**Pros1 Vitamin K-dependent protein S, Mus musculus**

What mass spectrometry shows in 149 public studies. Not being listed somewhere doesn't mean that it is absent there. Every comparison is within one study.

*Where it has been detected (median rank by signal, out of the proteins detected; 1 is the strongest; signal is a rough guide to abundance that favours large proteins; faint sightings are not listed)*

calvaria: no. 250 of 4600 (1 study)
synovial fluid: no. 200 of 2000 (1 study)
ascites: no. 230 of 1500 (2 studies, 220 to 240)
blood serum: no. 170 of 520 (5 studies, 140 to 320)
cerebrospinal fluid: no. 260 of 1100 (7 studies, 160 to 370)
amniotic fluid: no. 200 of 530 (1 study)
blood plasma: no. 200 of 490 (15 studies, middle half 190 to 240)
lymph node T cells: no. 780 of 7000 (1 study)
bronchoalveolar lavage fluid: no. 440 of 1900 (2 studies, 370 to 510)
afferent mesenteric lymph: no. 190 of 330 (1 study)
blood plasma (Mus musculus with Candida albicans): no. 190 of 300 (1 study)
urine: no. 290 of 640 (3 studies, 190 to 290)
pulmonary artery smooth muscle cells: no. 600 of 2200 (1 study)
Th17 cells: no. 1200 of 6000 (1 study)
Th2 cells: no. 1500 of 7200 (2 studies, 540 to 2400)
podocytes: no. 1500 of 7400 (1 study)
pelvis: no. 1400 of 6100 (1 study)
forearm bone: no. 1500 of 6400 (1 study)
femur: no. 1200 of 3700 (2 studies, 270 to 2200)
nucleus pulposus: no. 1700 of 4300 (1 study)
lymph node fibroblastic reticular cells: no. 1600 of 2800 (1 study)
heart left ventricle: no. 2200 of 5100 (2 studies, 2100 to 2300)
bone marrow inflammatory monocytes: no. 2600 of 6700 (1 study)
reprogrammed hepatocytes: no. 2000 of 3800 (1 study)
thoracic aorta: no. 3000 of 7900 (1 study)
NIH-3T3 cells: no. 2600 of 5700 (1 study)
peritoneal macrophages: no. 2900 of 6800 (1 study)
liver sinusoidal endothelial cells: no. 3000 of 6500 (1 study)
subcutaneous adipose tissue: no. 2900 of 6200 (2 studies, 1200 to 4600)
spinal cord stem cell cultures: no. 2600 of 4900 (1 study)
spinal cord: no. 3100 of 6900 (1 study)
CD8+ T cells: no. 3600 of 7700 (3 studies, 3400 to 5200)
subcutaneous white adipose tissue: no. 3400 of 6900 (2 studies, 2600 to 4300)
visceral adipose tissue: no. 3300 of 6400 (2 studies, 2700 to 4000)
colon: no. 4000 of 8800 (1 study)
CD4+ T cells: no. 3700 of 7100 (3 studies, 3400 to 3700)
embryonic stem cells: no. 3800 of 7200 (3 studies, 2600 to 4900)
right atrium: no. 3400 of 5500 (1 study)
hippocampus: no. 3700 of 5800 (1 study)
brain: no. 4400 of 8200 (2 studies, 1300 to 7400)
mast cells: no. 3900 of 6600 (1 study)
embryonic fibroblasts: no. 4600 of 8800 (1 study)
bone marrow-derived macrophages: no. 4100 of 7100 (2 studies, 3900 to 4400)
left atrium: no. 3600 of 5500 (1 study)
lung: no. 4300 of 7400 (6 studies, 2200 to 5300)
bone marrow: no. 4400 of 7600 (2 studies, 3700 to 5100)
lung fibroblasts: no. 4300 of 7100 (1 study)
liver: no. 4300 of 7000 (14 studies, middle half 4100 to 4800)
glomerulus: no. 4400 of 7400 (2 studies, 4400 to 4500)
hepatocytes: no. 4600 of 7700 (2 studies, 3800 to 5400)
microglia: no. 4400 of 7200 (4 studies, 3600 to 6100)
hepatoma cells: no. 4900 of 8600 (1 study)
testis: no. 4900 of 8400 (1 study)
brown adipose tissue: no. 4500 of 7000 (2 studies, 4200 to 4800)
cerebral cortex: no. 4500 of 6800 (1 study)
spleen: no. 5100 of 8100 (5 studies, 3600 to 5600)
ovary: no. 5100 of 7900 (1 study)
cultured microglia: no. 4900 of 7000 (1 study)
kidney glomerulus: no. 5600 of 8800 (1 study)
glomeruli: no. 5900 of 9700 (1 study)
fibroblasts: no. 5500 of 7900 (1 study)

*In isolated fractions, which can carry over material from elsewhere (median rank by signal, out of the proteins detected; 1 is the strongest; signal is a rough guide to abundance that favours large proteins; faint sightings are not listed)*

reprogrammed hepatocytes, culture medium: no. 53 of 1700 (1 study)
8661 pancreatic cancer cells, culture medium: no. 83 of 2600 (1 study)
astrocytes, culture medium: no. 230 of 3400 (1 study)
MC3T3-E1 osteoblasts, extracellular vesicles: no. 99 of 650 (1 study)
pancreatic cancer cells, culture medium: no. 260 of 2800 (1 study)
3T3-J2 fibroblasts, culture medium: no. 170 of 1100 (1 study)
dermal fibroblasts, culture medium: no. 180 of 1200 (2 studies, 120 to 240)
brain endothelial cells, culture medium: no. 310 of 2000 (1 study)
primary hepatocytes, culture medium: no. 560 of 2900 (1 study)
MC38 cells, culture medium: no. 500 of 1800 (1 study)
mesothelial cells, membranes: no. 1100 of 6000 (1 study)
cancer-associated fibroblasts, culture medium: no. 810 of 3400 (1 study)
cortical cultures, culture medium: no. 740 of 2500 (1 study)

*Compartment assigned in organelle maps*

endoplasmic reticulum and golgi apparatus (UniProt gives secreted): E14TG2a cells

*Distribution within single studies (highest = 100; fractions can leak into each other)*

blastocyst 100

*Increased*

conditioned medium of lethally irradiated mouse 3T3-J2 fibroblast feeder cells; low-quality vs standard-quality feeder layer, medium at 6 h: 2.7x (n=3)
conditioned medium of lethally irradiated mouse 3T3-J2 fibroblast feeder cells; low-quality vs standard-quality feeder layer, medium at 16 h: 4.5x (n=3)
secreted proteins in concentrated culture supernatant of mouse 9091 pancreatic cancer cells; trametinib plus nintedanib (7 days) vs untreated: 1.5x (n=3)
B cells purified from lymph nodes of adult C57BL/6 mice; anti-CD40 (40 h) vs naive: 1.9x (n=3)
B cells purified from lymph nodes of adult C57BL/6 mice; anti-CD40 + IL-4 (40 h) vs naive: 4.1x (n=3)
B cells purified from lymph nodes of adult C57BL/6 mice; anti-IgM + anti-CD40 + IL-4 (40 h) vs naive: 7.7x (n=3)
B cells purified from lymph nodes of adult C57BL/6 mice; anti-IgM + IL-4 (40 h) vs naive: 13x (n=3)
membrane fraction of bone marrow cells from INR leukemic mice co-cultured with bone marrow endothelial cells; Compound 27 Elovl1 inhibitor (7 days) vs vehicle: 2.2x (n=3)
conditioned serum-free medium of differentiated C2C12 myotubes; insulin (10 nM, 6 h) vs untreated: 2.1x (n=5)
primary CD4+ T cells from mice transduced with an empty vector; CD3/CD28 activation for 24 h vs non-stimulated, empty vector: 2.5x (n=4)
primary CD4+ T cells from mice transduced with an empty vector; CD3/CD28 activation for 48 h vs non-stimulated, empty vector: 3.2x (n=4)
CD8+ T cells from wild-type mice; CD3/CD28 stimulation for 48 h vs not stimulated, Foxk1 knockout: quantified only in KO 48 h (n=4)
cerebrospinal fluid of mice; A30P alpha-synuclein transgenic vs wild type, at 18 months of age: 1.9x (n=6)
cerebrospinal fluid of mice; 18 months vs 3 months of age, A30P transgenic: 1.6x (n=6)
mouse embryonic fibroblasts and early iPSC colonies during reprogramming with Yamanaka factors; CYLD-deficient vs wild-type, day 3 of reprogramming: 2.5x (n=3)
mouse embryonic fibroblasts and early iPSC colonies during reprogramming with Yamanaka factors; CYLD-deficient vs wild-type, day 4 of reprogramming: 1.9x (n=3)
mouse embryonic fibroblasts and early iPSC colonies during reprogramming with Yamanaka factors; day 3 vs day 0 of reprogramming, CYLD-deficient: 1.5x (n=3)
kidney of male mice; ischemia-reperfusion injury vs sham, both on control diet: 3.3x (n=3)
kidney of male mice; ischemia-reperfusion injury vs sham, both on methionine-deprived diet: 3.4x (n=3)
mitochondria isolated from liver of adult C3H/HeJ mice; DEN-induced tumor vs saline-treated liver: 1.9x (n=8)
mitochondria isolated from liver of adult C3H/HeJ mice; DEN-induced tumor vs nontumor tissue of DEN-treated mice: 1.7x (n=9)
livers of 5-week-old HyD-LIR flox/flox mice; hepatocyte-specific HyD-LIR-Venus expression (Alb-Cre) vs HyD-LIR flox/flox control without Cre: 3.7x
liver of mice; CDAHFD vs regular chow: 1.6x (n=6)
liver of mice; 2% cholesterol vs none, both Coasy ASO on CDAHFD: 1.7x (n=6)
liver of male C57BL/6 mice; CCl4 vs olive oil control: 2x (n=3)
cytoplasmic fraction of livers from 3-month-old C57BL/6 mice; hepatocyte-specific Atg7 knockout vs control: 10x
cytoplasmic fraction of livers from 3-month-old C57BL/6 mice; hepatocyte Atg7 knockout with p62 S351A vs control: 10x
cytoplasmic fraction of livers from 3-month-old C57BL/6 mice; hepatocyte Atg7 knockout with p62 T352A vs control: 6.5x
liver of adult male CD2F1 mice; C26 tumour-bearing cachexia vs PBS control, both vehicle-treated: quantified only in cachexia vehicle (n=4)
liver of mice; high-fat diet vs normal chow diet: 1.5x (n=8)
mouse embryonic fibroblast (MEF) cells; osmotic stress (sucrose 450 mosm/L, 24 h) vs control medium, both Bpgm knockdown: 3.8x (n=5)
oocytes isolated from mouse ovaries; postnatal day 5 vs day 2: 1.9x (n=6)
pancreas of mice; cerulein-induced acute pancreatitis vs sham: 3.3x (n=6)
phagosomes isolated from RAW264.7 mouse macrophages; IFN-γ activation vs resting: quantified only in IFN-γ (n=3)
right ventricle of adult mice; chronic hypoxia added to high-fat diet and L-NAME vs high-fat diet and L-NAME alone: quantified only in RV RV-HFpEF (n=5)
sciatic nerve of C57BL/6J mice; 14-week-old vs 4-week-old females: 1.8x (n=3)
spleen of C57BL/6J mice; 4 weeks vs 1 week of age: 1.6x (n=10)

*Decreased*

amniotic fluid of mouse fetuses; day 17 vs day 15: 3.1x (n=3)
amniotic fluid of mouse fetuses; day 17 vs day 11: 3.5x (n=3)
small extracellular vesicles from mouse brain endothelial cells; 1 µM angiotensin II vs control: 1.6x (n=3)
bronchoalveolar lavage fluid of mice; LPS (48 h) vs unchallenged, wild type mice: 1.9x
bronchoalveolar lavage fluid of mice; LPS (48 h) vs unchallenged, mannose receptor knockout mice: 1.8x
in vitro activated cytotoxic T lymphocytes from mouse, maintained in IL-2; cycloheximide vs none, during 4.5 h anti-CD3 restimulation, wild type: 1.7x (n=4)
conditioned Opti-MEM medium (secretome) of doxycycline-induced Cas9 mouse embryonic fibroblasts; Dmxl1 and Dmxl2 double knockout vs control sgRNA: 3.3x (n=5)
mouse embryonic stem cells (E14TG2a) differentiated towards epiblast-like cells; 24 h of epiblast-like cell induction vs untreated: quantified only in 0 min (n=4)
mouse embryonic stem cells (E14TG2a) differentiated towards epiblast-like cells; 48 h of epiblast-like cell induction vs untreated: quantified only in 0 min (n=4)
mouse embryonic stem cells (E14TG2a) differentiated towards epiblast-like cells; 72 h of epiblast-like cell induction vs untreated: quantified only in 0 min (n=4)
mouse embryonic stem cell-derived gastruloids; 48 h vs 0 h: quantified only in 0 h (n=3)
mouse embryonic stem cell-derived gastruloids; 72 h vs 0 h: quantified only in 0 h (n=3)
mouse embryonic stem cell-derived gastruloids; 96 h vs 0 h: quantified only in 0 h (n=3)
mouse embryonic stem cell-derived gastruloids; 120 h vs 0 h: quantified only in 0 h (n=3)
liver of male C57BL/6 mice; NPLC0393 vs no NPLC0393, both with CCl4: 2.7x (n=3)
liver of male C57BL/6J mice; cold (5 °C) vs thermoneutral (30 °C), 3 weeks: 1.7x (n=8)
quiescent primary lung fibroblasts from mice, grown to confluence in culture; 450 mOsm/l medium vs 350 mOsm/l control, both at 37 °C: 1.3x (n=2)
quiescent primary lung fibroblasts from mice, grown to confluence in culture; 32 °C vs 37 °C, both in 350 mOsm/l medium: 1.3x (n=2)
mouse macrophages in culture; Neisseria OMVs (50 µg/mL, 24 h) vs PBS: 29x (n=3)
oocytes isolated from mouse ovaries; postnatal day 15 vs day 10: quantified only in P10 (n=6)
conditioned medium of cultured pancreatic cancer cells derived from KPCP mouse tumors; BB94 vs DMSO: 1.7x (n=3)
murine T cells; IRE1 knockout vs wild type: 1.6x (n=3)
in vitro polarised CD4+ T cells from spleen and lymph nodes of mice; pathogenic Th2 (TSLP + anti-GITR) vs classical Th2 polarisation, in HDAC1 knockout cells: 2.4x (n=4)

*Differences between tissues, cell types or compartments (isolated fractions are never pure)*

Mus musculus nuclear extract; lung vs liver, ZT7: 4.6x higher (n=3)
Mus musculus nuclear extract; lung vs liver, ZT10: 6.9x higher (n=3)
heart tissue of mice; right atrium vs right ventricle: 2.1x higher (n=3)